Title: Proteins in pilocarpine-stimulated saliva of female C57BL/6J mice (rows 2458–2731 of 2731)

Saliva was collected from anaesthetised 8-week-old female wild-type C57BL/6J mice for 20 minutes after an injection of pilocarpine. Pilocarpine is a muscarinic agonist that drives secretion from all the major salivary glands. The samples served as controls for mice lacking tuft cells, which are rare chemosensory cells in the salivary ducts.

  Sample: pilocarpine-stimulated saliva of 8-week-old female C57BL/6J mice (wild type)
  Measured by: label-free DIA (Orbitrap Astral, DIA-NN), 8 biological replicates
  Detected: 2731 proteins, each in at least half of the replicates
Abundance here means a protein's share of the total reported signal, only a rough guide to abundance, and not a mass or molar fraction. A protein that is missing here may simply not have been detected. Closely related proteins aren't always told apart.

gene_name	protein	share (ppm)
Rhod	Rho-related GTP-binding protein RhoD	3.4
Taok3	Serine/threonine-protein kinase TAO3	3.4
Smarcc2	SWI/SNF complex subunit SMARCC2	3.4
Hacd3	Very-long-chain (3R)-3-hydroxyacyl-CoA dehydratase 3	3.4
Adrm1	Proteasomal ubiquitin receptor ADRM1	3.4
Pla2g4a	Cytosolic phospholipase A2	3.4
Strn3	Striatin-3	3.4
Kiaa0513	Uncharacterized protein KIAA0513	3.4
Tmx1	Thioredoxin-related transmembrane protein 1	3.3
Gsk3a	Glycogen synthase kinase-3 alpha	3.3
Srp54	Signal recognition particle subunit SRP54	3.3
Ift172	Intraflagellar transport protein 172 homolog	3.3
Sf3a1	Splicing factor 3A subunit 1	3.3
Tgm2	Protein-glutamine gamma-glutamyltransferase 2	3.3
Dnajc7	DnaJ homolog subfamily C member 7	3.3
Rtcb	RNA-splicing ligase RtcB homolog	3.3
Lpp	Lipoma-preferred partner homolog	3.3
Cdc42bpb	Serine/threonine-protein kinase MRCK beta	3.3
Mlf2	Myeloid leukemia factor 2	3.3
Ikbkb	Inhibitor of nuclear factor kappa-B kinase subunit beta	3.2
Nap1l1	Nucleosome assembly protein 1-like 1	3.2
Scarb2	Lysosome membrane protein 2	3.2
Mbnl2/Mbnl1	Muscleblind-like protein 2	3.2
Ankrd44	Serine/threonine-protein phosphatase 6 regulatory ankyrin repeat subunit B	3.2
Tomm34	Mitochondrial import receptor subunit TOM34	3.2
Ncln	BOS complex subunit NCLN	3.2
Gar1	H/ACA ribonucleoprotein complex subunit 1	3.2
Ctnnbip1	Beta-catenin-interacting protein 1	3.2
Bsg	Basigin	3.1
Rbms1	RNA-binding motif, single-stranded-interacting protein 1	3.1
Supt16h	FACT complex subunit SPT16	3.1
Drg1	Developmentally-regulated GTP-binding protein 1	3.1
Saa4	Serum amyloid A-4 protein	3.1
Ckm	Creatine kinase M-type	3.1
Ndufv1	NADH dehydrogenase [ubiquinone] flavoprotein 1, mitochondrial	3.1
Abhd12	Lysophosphatidylserine lipase ABHD12	3.1
Phyhip	Phytanoyl-CoA hydroxylase-interacting protein	3.1
Flot2	Flotillin-2	3.1
Cpt2	Carnitine O-palmitoyltransferase 2, mitochondrial	3.1
Hsdl2	Hydroxysteroid dehydrogenase-like protein 2	3.1
Sdcbp2	Syntenin-2	3
Asph	Aspartyl/asparaginyl beta-hydroxylase	3
Serinc3	Serine incorporator 3	3
Sh3kbp1	SH3 domain-containing kinase-binding protein 1	3
Cops7b	COP9 signalosome complex subunit 7b	3
Cdk6	Cyclin-dependent kinase 6	3
Arhgap32	Rho GTPase-activating protein 32	3
Prkar1a	cAMP-dependent protein kinase type I-alpha regulatory subunit	3
Itch	E3 ubiquitin-protein ligase Itchy	3
Gpaa1	GPI-anchor transamidase component GPAA1	3
Clic4	Chloride intracellular channel protein 4	3
Gga1	ADP-ribosylation factor-binding protein GGA1	2.9
Mtarc2	Mitochondrial amidoxime reducing component 2	2.9
Pofut2	GDP-fucose protein O-fucosyltransferase 2	2.9
Stk10	Serine/threonine-protein kinase 10	2.9
Fmo1	Flavin-containing monooxygenase 1	2.9
Dnajc5	DnaJ homolog subfamily C member 5	2.9
Mep1a	Meprin A subunit alpha	2.9
Ndufa10	NADH dehydrogenase [ubiquinone] 1 alpha subcomplex subunit 10, mitochondrial	2.9
Adam8	Disintegrin and metalloproteinase domain-containing protein 8	2.9
Pde2a	cGMP-dependent 3',5'-cyclic phosphodiesterase	2.9
St3gal4	CMP-N-acetylneuraminate-beta-galactosamide-alpha-2,3-sialyltransferase 4	2.9
FAM120A	Constitutive coactivator of PPAR-gamma-like protein 1	2.9
Srp68	Signal recognition particle subunit SRP68	2.9
Wdr5	WD repeat-containing protein 5	2.9
Ppcs	Phosphopantothenate--cysteine ligase	2.8
Dnajb4	DnaJ homolog subfamily B member 4	2.8
Slc5a1	Sodium/glucose cotransporter 1	2.8
Pgrmc2	Membrane-associated progesterone receptor component 2	2.8
Colgalt1	Procollagen galactosyltransferase 1	2.8
Prkar2b	cAMP-dependent protein kinase type II-beta regulatory subunit	2.8
Acp6	Lysophosphatidic acid phosphatase type 6	2.8
Rps6kb2	Ribosomal protein S6 kinase beta-2	2.8
Uox	Uricase	2.8
Eif2b5	Translation initiation factor eIF2B subunit epsilon	2.8
Rabgap1	Rab GTPase-activating protein 1	2.8
Itm2b	Integral membrane protein 2B	2.8
Ptpn23	Tyrosine-protein phosphatase non-receptor type 23	2.8
Crp	C-reactive protein	2.8
Tbc1d15	TBC1 domain family member 15	2.8
Fam83g	Protein FAM83G	2.8
Pfkm	ATP-dependent 6-phosphofructokinase, muscle type	2.8
Ssbp1	Single-stranded DNA-binding protein, mitochondrial	2.7
Skic3	Superkiller complex protein 3	2.7
Pdcd4	Programmed cell death protein 4	2.7
Pacsin3	Protein kinase C and casein kinase II substrate protein 3	2.7
Pcyt2	Ethanolamine-phosphate cytidylyltransferase	2.7
Pla2g4d	Cytosolic phospholipase A2 delta	2.7
Cluh	Clustered mitochondria protein homolog	2.7
Tor1a	Torsin-1A	2.7
Cpne2	Copine-2	2.7
Atp11a	Phospholipid-transporting ATPase IH	2.7
Trim16	Tripartite motif-containing protein 16	2.7
Ranbp3	Ran-binding protein 3	2.6
Dop1b	Protein DOP1B	2.6
Hook1	Protein Hook homolog 1	2.6
Hnrnpa0	Heterogeneous nuclear ribonucleoprotein A0	2.6
Rab8a	Ras-related protein Rab-8A	2.6
Srsf5	Serine/arginine-rich splicing factor 5	2.6
Hcfc1	Host cell factor 1	2.6
Capn5	Calpain-5	2.6
Esrp2	Epithelial splicing regulatory protein 2	2.6
Gaa	Lysosomal alpha-glucosidase	2.6
Ergic1	Endoplasmic reticulum-Golgi intermediate compartment protein 1	2.6
Dennd1b	DENN domain-containing protein 1B	2.6
Sepsecs	O-phosphoseryl-tRNA(Sec) selenium transferase	2.6
Rasal1	RasGAP-activating-like protein 1	2.5
Capn7	Calpain-7	2.5
Dhx29	ATP-dependent RNA helicase DHX29	2.5
Ids	Iduronate 2-sulfatase	2.5
Akap13	A-kinase anchor protein 13	2.5
Actr1b	Beta-centractin	2.5
Ca3	Carbonic anhydrase 3	2.5
Aldh3a2	Aldehyde dehydrogenase family 3 member A2	2.5
Hmga1	High mobility group protein HMG-I/HMG-Y	2.5
Ndufs7	NADH dehydrogenase [ubiquinone] iron-sulfur protein 7, mitochondrial	2.5
Srrt	Serrate RNA effector molecule homolog	2.5
Nudcd2	NudC domain-containing protein 2	2.5
Lcat	Phosphatidylcholine-sterol acyltransferase	2.5
Abca13	ATP-binding cassette sub-family A member 13	2.5
Dis3	Exosome complex exonuclease RRP44	2.4
Adgre5	Adhesion G protein-coupled receptor E5	2.4
Pla2g15	Lysosomal phospholipase A and acyltransferase	2.4
Lmtk2	Serine/threonine-protein kinase LMTK2	2.4
Arfgef2	Brefeldin A-inhibited guanine nucleotide-exchange protein 2	2.4
Dcn	Decorin	2.4
Itsn2	Intersectin-2	2.4
Rab44	Ras-related protein Rab-44	2.4
Acsl5	Long-chain-fatty-acid--CoA ligase 5	2.4
P3h4	Endoplasmic reticulum protein SC65	2.4
Parp9	Protein mono-ADP-ribosyltransferase PARP9	2.4
Gng12	Guanine nucleotide-binding protein G(I)/G(S)/G(O) subunit gamma-12	2.3
Sec22b	Vesicle-trafficking protein SEC22b	2.3
Mbl1	Mannose-binding protein A	2.3
Pnpla1	Omega-hydroxyceramide transacylase	2.3
Sh3glb2	Endophilin-B2	2.3
Akr7a2	Aflatoxin B1 aldehyde reductase member 2	2.3
Bcl2l13	Bcl-2-like protein 13	2.2
Carhsp1	Calcium-regulated heat stable protein 1	2.2
Gja1	Gap junction alpha-1 protein	2.2
Ccn1	CCN family member 1	2.2
Asap1	Arf-GAP with SH3 domain, ANK repeat and PH domain-containing protein 1	2.2
Lpcat3	Lysophospholipid acyltransferase 5	2.2
Ppfibp2	Liprin-beta-2	2.2
Aip	AH receptor-interacting protein	2.2
Mtdh	Protein LYRIC	2.2
Tradd	Tumor necrosis factor receptor type 1-associated DEATH domain protein	2.2
Nudcd3	NudC domain-containing protein 3	2.2
C1s1	Complement C1s-1 subcomponent	2.1
Pcca	Propionyl-CoA carboxylase alpha chain, mitochondrial	2.1
Ppa2	Inorganic pyrophosphatase 2, mitochondrial	2.1
Plek	Pleckstrin	2.1
Eef2k	Eukaryotic elongation factor 2 kinase	2.1
Umodl1	Uromodulin-like 1	2.1
Fbln1	Fibulin-1	2.1
Padi2	Protein-arginine deiminase type-2	2.1
Cwh43	PGAP2-interacting protein	2.1
Mms19	MMS19 nucleotide excision repair protein homolog	2.1
Ncbp1	Nuclear cap-binding protein subunit 1	2.1
Sfxn1	Sideroflexin-1	2.1
Mical1	[F-actin]-monooxygenase MICAL1	2.1
Myo1e	Unconventional myosin-Ie	2.1
Emp2	Epithelial membrane protein 2	2.1
Tmprss2	Transmembrane protease serine 2	2.1
Cd2ap	CD2-associated protein	2
Ubfd1	Ubiquitin domain-containing protein UBFD1	2
Fpr1	fMet-Leu-Phe receptor	2
Atp6v0a2	V-type proton ATPase 116 kDa subunit a 2	2
Gal3st2	Galactose-3-O-sulfotransferase 2	2
Rnmt	mRNA cap guanine-N(7) methyltransferase	2
Neo1	Neogenin	2
Sptlc1	Serine palmitoyltransferase 1	2
Sod3	Extracellular superoxide dismutase [Cu-Zn]	2
Sec63	Translocation protein SEC63 homolog	2
Gsdmd	Gasdermin-D	2
Tor1aip2	Torsin-1A-interacting protein 2	2
Vps28	Vacuolar protein sorting-associated protein 28 homolog	2
Atrn	Attractin	2
Acsf2	Medium-chain acyl-CoA ligase ACSF2, mitochondrial	1.9
Cnot1	CCR4-NOT transcription complex subunit 1	1.9
Akr1c13	Aldo-keto reductase family 1 member C13	1.9
Lgals9	Galectin-9	1.9
Flot1	Flotillin-1	1.9
Neu1	Sialidase-1	1.9
H6pd	GDH/6PGL endoplasmic bifunctional protein	1.9
Nwd2	NACHT and WD repeat domain-containing protein 2	1.9
Rab3gap1	Rab3 GTPase-activating protein catalytic subunit	1.9
Rnf225	RING finger protein 225	1.9
Retnla	Resistin-like alpha	1.8
Ctps1	CTP synthase 1	1.8
Hsd17b2	Estradiol 17-beta-dehydrogenase 2	1.8
Ptpn1	Tyrosine-protein phosphatase non-receptor type 1	1.8
Srsf4	Serine/arginine-rich splicing factor 4	1.8
Uevld	Ubiquitin-conjugating enzyme E2 variant 3	1.8
Lamtor1	Ragulator complex protein LAMTOR1	1.8
Ly96	Lymphocyte antigen 96	1.8
Crabp1	Cellular retinoic acid-binding protein 1	1.8
Rph3al	Rab effector Noc2	1.8
Dkc1	H/ACA ribonucleoprotein complex subunit DKC1	1.8
Ralb	Ras-related protein Ral-B	1.8
Pak4	Serine/threonine-protein kinase PAK 4	1.8
Sltm	SAFB-like transcription modulator	1.8
Mybbp1a	Myb-binding protein 1A	1.8
Lonp1	Lon protease homolog, mitochondrial	1.7
C2	Complement C2	1.7
Lfng	Beta-1,3-N-acetylglucosaminyltransferase lunatic fringe	1.7
Cobl	Protein cordon-bleu	1.7
Hmgcl	Hydroxymethylglutaryl-CoA lyase, mitochondrial	1.7
Galnt2	Polypeptide N-acetylgalactosaminyltransferase 2	1.7
Cxcl17	C-X-C motif chemokine 17	1.7
Esyt2	Extended synaptotagmin-2	1.7
Plekho2	Pleckstrin homology domain-containing family O member 2	1.7
Tmem40	Transmembrane protein 40	1.6
Sidt2	SID1 transmembrane family member 2	1.6
Csf1	Macrophage colony-stimulating factor 1	1.6
Trim2	Tripartite motif-containing protein 2	1.6
Tkfc	Triokinase/FMN cyclase	1.6
Idh3g	Isocitrate dehydrogenase [NAD] subunit gamma 1, mitochondrial	1.6
Prkaa1	5'-AMP-activated protein kinase catalytic subunit alpha-1	1.6
Rasef	Ras and EF-hand domain-containing protein homolog	1.6
Mb	Myoglobin	1.6
Srprb	Signal recognition particle receptor subunit beta	1.6
Elp1	Elongator complex protein 1	1.6
P01843	Ig lambda-1 chain C region	1.6
Sema4a	Semaphorin-4A	1.6
Stard5	StAR-related lipid transfer protein 5	1.5
Oas1a	2'-5'-oligoadenylate synthase 1A	1.5
Rab3a	Ras-related protein Rab-3A	1.5
Apom	Apolipoprotein M	1.5
Letm1	Mitochondrial proton/calcium exchanger protein	1.5
Sytl5	Synaptotagmin-like protein 5	1.5
Rp2	Protein XRP2	1.5
Smc3	Structural maintenance of chromosomes protein 3	1.5
Psme4	Proteasome activator complex subunit 4	1.5
Tmc5	Transmembrane channel-like protein 5	1.4
Tomm70	Mitochondrial import receptor subunit TOM70	1.4
Cyb5r4	Cytochrome b5 reductase 4	1.4
Dbt	Lipoamide acyltransferase component of branched-chain alpha-keto acid dehydrogenase complex, mitochondrial	1.4
Uckl1	Uridine-cytidine kinase-like 1	1.3
Irgm1	Immunity-related GTPase family M protein 1	1.3
Grwd1	Glutamate-rich WD repeat-containing protein 1	1.3
Tacc2	Transforming acidic coiled-coil-containing protein 2	1.3
Cdv3	Protein CDV3	1.3
Klc1	Kinesin light chain 1	1.3
Cd5l	CD5 antigen-like	1.2
Ctrb1	Chymotrypsinogen B	1.2
Ces2e	Pyrethroid hydrolase Ces2e	1.2
Usp10	Ubiquitin carboxyl-terminal hydrolase 10	1.2
Ly6c1	Lymphocyte antigen 6C1	1.2
Eif1/Eif1b	Eukaryotic translation initiation factor 1	1.2
Gprc5a	Retinoic acid-induced protein 3	1.1
Rdh11	Retinol dehydrogenase 11	1.1
Vps13c	Intermembrane lipid transfer protein VPS13C	1.1
Camsap3	Calmodulin-regulated spectrin-associated protein 3	1.1
Wdr82	WD repeat-containing protein 82	1
Nme3	Nucleoside diphosphate kinase 3	1
Masp2	Mannan-binding lectin serine protease 2	0.99
Emc4	ER membrane protein complex subunit 4	0.98
Oxr1	Oxidation resistance protein 1	0.98
Apoc4	Apolipoprotein C-IV	0.97
Ptprg	Receptor-type tyrosine-protein phosphatase gamma	0.95
Mst1	Hepatocyte growth factor-like protein	0.94
Prps2	Ribose-phosphate pyrophosphokinase 2	0.88
Ric8a	Chaperone Ric-8A	0.84
Ccz1	Vacuolar fusion protein CCZ1 homolog	0.82
P03977	Ig kappa chain V-III region 50S10.1	0.81
Spag9	C-Jun-amino-terminal kinase-interacting protein 4	0.76
Sphk2	Sphingosine kinase 2	0.75
Gpm6a	Neuronal membrane glycoprotein M6-a	0.73
Tjp3	Tight junction protein ZO-3	0.59
Mccc2	Methylcrotonoyl-CoA carboxylase beta chain, mitochondrial	0.57
Cyth1	Cytohesin-1	0.55
Tmprss11e	Transmembrane protease serine 11E	0.5
Mt3	Metallothionein-3	0.41